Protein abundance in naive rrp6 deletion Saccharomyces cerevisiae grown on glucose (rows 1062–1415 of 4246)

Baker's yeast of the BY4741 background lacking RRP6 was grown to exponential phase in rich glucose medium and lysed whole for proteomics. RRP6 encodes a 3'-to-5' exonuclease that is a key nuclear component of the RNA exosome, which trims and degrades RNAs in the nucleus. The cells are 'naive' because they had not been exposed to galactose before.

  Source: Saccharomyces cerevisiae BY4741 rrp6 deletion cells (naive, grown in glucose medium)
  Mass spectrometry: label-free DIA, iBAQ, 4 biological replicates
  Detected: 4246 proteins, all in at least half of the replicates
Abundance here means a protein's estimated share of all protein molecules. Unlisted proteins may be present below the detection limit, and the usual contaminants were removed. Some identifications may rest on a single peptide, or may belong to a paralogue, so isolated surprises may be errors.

| gene name | abundance (ppm) |
| --- | --- |
| YRB2 | 54 |
| ISU2 | 53 |
| DBP9 | 53 |
| SAM3 | 53 |
| TRS33 | 53 |
| HEM3 | 53 |
| NMA111 | 53 |
| IDP3 | 53 |
| RFA1 | 53 |
| CPA1 | 53 |
| MAK16 | 53 |
| CCP1 | 53 |
| DPB4 | 53 |
| LST8 | 53 |
| RFS1 | 53 |
| GCD6 | 53 |
| TMA46 | 53 |
| ORM1 | 53 |
| SLT2 | 53 |
| SNC1 | 53 |
| RSA4 | 53 |
| NOC2 | 53 |
| ACL4 | 52 |
| CKB1 | 52 |
| SHR3 | 52 |
| RAS2 | 52 |
| CYM1 | 52 |
| ARG1 | 52 |
| PUS7 | 52 |
| CKA2 | 52 |
| MRD1 | 52 |
| NUP60 | 52 |
| YHI9 | 52 |
| TAF12 | 51 |
| PUS1 | 51 |
| ELO2 | 51 |
| RPB3 | 51 |
| VIP1 | 51 |
| EXP1 | 51 |
| KGD2 | 51 |
| SOL1 | 51 |
| GET4 | 51 |
| SOF1 | 51 |
| IFA38 | 51 |
| YFR006W | 51 |
| INM1 | 51 |
| RET3 | 51 |
| SBH2 | 50 |
| MPD2 | 50 |
| NSA1 | 50 |
| HCA4 | 50 |
| UGA1 | 50 |
| SMD2 | 50 |
| APE4 | 50 |
| EFM4 | 50 |
| PAM18 | 50 |
| VPS4 | 50 |
| ENA1 | 50 |
| DCS1 | 50 |
| TAF10 | 49 |
| VPS74 | 49 |
| RCN2 | 49 |
| SRP68 | 49 |
| PDX1 | 49 |
| PCC1 | 49 |
| PRC1 | 49 |
| ELP2 | 49 |
| CRM1 | 49 |
| RFA2 | 49 |
| YLR361C-A | 49 |
| PLP2 | 48 |
| AIM17 | 48 |
| IPI3 | 48 |
| RRP12 | 48 |
| PPT1 | 48 |
| KEL3 | 48 |
| URA8 | 48 |
| ARG7 | 48 |
| IKI3 | 48 |
| CMS1 | 48 |
| YCK1 | 48 |
| TFA2 | 48 |
| QNS1 | 48 |
| ATG27 | 48 |
| PAM16 | 48 |
| SLA1 | 48 |
| RCF2 | 48 |
| YBR096W | 48 |
| DTD1 | 47 |
| FSH2 | 47 |
| ELF1 | 47 |
| MPP10 | 47 |
| CUE4 | 47 |
| OST1 | 47 |
| GCV2 | 47 |
| ENP2 | 47 |
| BRE1 | 47 |
| MCM5 | 47 |
| PET10 | 47 |
| MNN11 | 47 |
| SEY1 | 47 |
| DRS1 | 47 |
| VPS21 | 46 |
| SFT2 | 46 |
| RRP1 | 46 |
| MNN5 | 46 |
| RRP17 | 46 |
| NMT1 | 46 |
| ERV29 | 46 |
| PYC1 | 46 |
| BUD21 | 46 |
| YOR131C | 46 |
| TIF4632 | 46 |
| YPL245W | 46 |
| PSP2 | 46 |
| PSE1 | 46 |
| FRA1 | 46 |
| ATP17 | 46 |
| DJP1 | 46 |
| GLO4 | 46 |
| NAM7 | 46 |
| MRPS17 | 46 |
| LSM1 | 45 |
| GTS1 | 45 |
| TAE1 | 45 |
| GIM4 | 45 |
| UTP13 | 45 |
| LCP5 | 45 |
| MAS1 | 45 |
| YCK2 | 45 |
| LAP2 | 45 |
| LSM5 | 45 |
| NBR9 | 45 |
| YPD1 | 45 |
| PGM2 | 45 |
| MSC7 | 45 |
| YCR016W | 45 |
| SPT6 | 45 |
| YML079W | 45 |
| UTP8 | 45 |
| ELP3 | 45 |
| GTT1 | 45 |
| ENT1 | 45 |
| RRP9 | 45 |
| PRB1 | 45 |
| PIM1 | 44 |
| AMD1 | 44 |
| RTG2 | 44 |
| UFD1 | 44 |
| BNA3 | 44 |
| TOS1 | 44 |
| ASF1 | 44 |
| PAM17 | 44 |
| DNM1 | 44 |
| DML1 | 44 |
| GET2 | 44 |
| YDL109C | 44 |
| RPC37 | 43 |
| NHP10 | 43 |
| MDM38 | 43 |
| MRN1 | 43 |
| UTP9 | 43 |
| TSR1 | 43 |
| VPS30 | 43 |
| SRP72 | 43 |
| HXT2 | 43 |
| NUP116 | 43 |
| CUE5 | 43 |
| PPH22 | 43 |
| PXP2 | 43 |
| RCL1 | 42 |
| RPB10 | 42 |
| HPA3 | 42 |
| BFR2 | 42 |
| PAR32 | 42 |
| YBL028C | 42 |
| CNA1 | 42 |
| SEC22 | 42 |
| RIB5 | 42 |
| YER010C | 42 |
| MCR1 | 42 |
| NCE103 | 42 |
| SUB1 | 42 |
| YIR035C | 42 |
| TDA10 | 42 |
| OSH7 | 42 |
| MDH2 | 42 |
| IMD2 | 42 |
| PIN4 | 42 |
| EMC5 | 42 |
| VTA1 | 42 |
| RRP40 | 42 |
| GCD2 | 41 |
| GCD14 | 41 |
| TPD3 | 41 |
| CEF1 | 41 |
| SYP1 | 41 |
| RAP1 | 41 |
| STE2 | 41 |
| TAF5 | 41 |
| RRP46 | 41 |
| EMW1 | 41 |
| RMT2 | 41 |
| LCB2 | 41 |
| TFS1 | 41 |
| ROK1 | 41 |
| AGE2 | 41 |
| CTR1 | 41 |
| ESF1 | 41 |
| EAP1 | 41 |
| MAK3 | 41 |
| SNF4 | 40 |
| GLE2 | 40 |
| MLC2 | 40 |
| UTP14 | 40 |
| FSH3 | 40 |
| TRS31 | 40 |
| YPR063C | 40 |
| YFH1 | 40 |
| CYC8 | 40 |
| OST3 | 40 |
| RNQ1 | 40 |
| BNI5 | 40 |
| LSC2 | 40 |
| PMT4 | 40 |
| CMK2 | 40 |
| YER134C | 40 |
| PBA1 | 40 |
| YLR413W | 39 |
| PAF1 | 39 |
| PCS60 | 39 |
| NCE102 | 39 |
| BET3 | 39 |
| SDC1 | 39 |
| OSH6 | 39 |
| REH1 | 39 |
| YBT1 | 39 |
| CDC34 | 39 |
| RRP42 | 39 |
| DIC1 | 39 |
| YGR210C | 39 |
| SIT4 | 39 |
| GCD10 | 39 |
| DOG2 | 39 |
| RRP45 | 39 |
| ATP15 | 39 |
| SFB3 | 39 |
| UTP7 | 39 |
| HSP150 | 39 |
| CHS5 | 39 |
| ERP4 | 39 |
| MAK21 | 39 |
| SEC61 | 39 |
| DYN2 | 38 |
| FIS1 | 38 |
| SPC1 | 38 |
| ALG9 | 38 |
| UTP22 | 38 |
| PTC3 | 38 |
| TRM9 | 38 |
| TY1B-NL1 | 38 |
| RIX7 | 38 |
| DIS3 | 38 |
| AIM2 | 38 |
| FKH1 | 38 |
| XRS2 | 37 |
| MRPL51 | 37 |
| TCB2 | 37 |
| YOL098C | 37 |
| VTI1 | 37 |
| FMP41 | 37 |
| EMP70 | 37 |
| SLY1 | 37 |
| LIP1 | 37 |
| HSP78 | 37 |
| NOB1 | 37 |
| LEU9 | 37 |
| PAT1 | 37 |
| MEX67 | 36 |
| GCN3 | 36 |
| TY1A-OL | 36 |
| SRP101 | 36 |
| RRP4 | 36 |
| APN1 | 36 |
| PTH2 | 36 |
| YLR363W-A | 36 |
| LSM4 | 36 |
| YOL057W | 36 |
| IST2 | 36 |
| AIM7 | 36 |
| GCD1 | 36 |
| REX4 | 36 |
| TPS3 | 35 |
| DBP10 | 35 |
| RCK2 | 35 |
| ADD37 | 35 |
| HRB1 | 35 |
| TRM7 | 35 |
| ARP9 | 35 |
| SUR7 | 35 |
| TIM11 | 35 |
| SDO1 | 35 |
| SFH1 | 35 |
| GNA1 | 35 |
| RTT103 | 35 |
| YML6 | 35 |
| SGN1 | 35 |
| TMA108 | 35 |
| MLF3 | 35 |
| YBR137W | 35 |
| SDS23 | 35 |
| COT1 | 35 |
| SNX3 | 35 |
| TAF6 | 34 |
| EMC1 | 34 |
| TY1A-BL | 34 |
| HIS6 | 34 |
| NUP53 | 34 |
| MNN9 | 34 |
| AKR1 | 34 |
| CDC31 | 34 |
| EMI2 | 34 |
| DAP1 | 34 |
| MTR2 | 34 |
| YDR476C | 34 |
| LEM3 | 34 |
| YVH1 | 34 |
| SSF1 | 34 |
| NET1 | 34 |
| BRO1 | 34 |
| DIG1 | 34 |
| CHZ1 | 34 |
| ERV14 | 34 |
| PMR1 | 33 |
| LUC7 | 33 |
| SRP102 | 33 |
| PXR1 | 33 |
| GDH2 | 33 |
| VPS29 | 33 |
| CWC15 | 33 |
| MIC60 | 33 |
| SPC3 | 33 |
| MSS116 | 33 |
| BOL1 | 33 |
| PUS4 | 33 |
| CAB2 | 33 |
| CUE1 | 33 |
| BUD23 | 33 |
| DFM1 | 33 |
| EUG1 | 33 |
| DBP8 | 33 |
| UBP3 | 33 |
| RPC11 | 33 |
| YPT6 | 33 |